== Exported protein (BP3761) in Bordetella pertussis ==

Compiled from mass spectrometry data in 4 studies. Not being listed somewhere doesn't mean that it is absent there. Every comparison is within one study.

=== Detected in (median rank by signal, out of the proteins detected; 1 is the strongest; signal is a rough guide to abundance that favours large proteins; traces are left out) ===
cultured cells — #140 of 1500 (4 studies, 73 to 270)

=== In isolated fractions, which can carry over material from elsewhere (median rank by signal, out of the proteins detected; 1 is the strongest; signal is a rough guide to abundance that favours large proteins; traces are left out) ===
cultured cells, culture medium — #36 of 710 (1 study)

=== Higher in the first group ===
Bordetella pertussis Tohama I cultured in Steiner-Scholte medium; hfq deletion vs wild type, both in iron-replete medium: 1.9-fold (n=4)

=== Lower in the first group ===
Bordetella pertussis Tohama I cells grown in Stainer-Scholte medium; 50 mM MgSO4 modulating conditions vs non-modulating conditions, in wild type: 2.1-fold (n=5)